**Thioredoxin reductase 1, cytoplasmic (JEQ12_014746), Ovis aries**

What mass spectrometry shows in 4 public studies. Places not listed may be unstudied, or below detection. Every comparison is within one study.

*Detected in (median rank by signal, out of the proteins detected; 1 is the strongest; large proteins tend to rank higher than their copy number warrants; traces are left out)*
- sperm: no. 150 of 580 (1 study)
- lymphatic muscle cells: no. 490 of 770 (1 study)
- liver: no. 1600 of 4800 (1 study)

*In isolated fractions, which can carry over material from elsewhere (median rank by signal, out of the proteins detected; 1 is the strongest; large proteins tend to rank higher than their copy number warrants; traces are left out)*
- amniotic epithelial cells, microvesicle-depleted culture medium: no. 240 of 2100 (1 study)
- amniotic epithelial cells, culture medium: no. 450 of 2400 (1 study)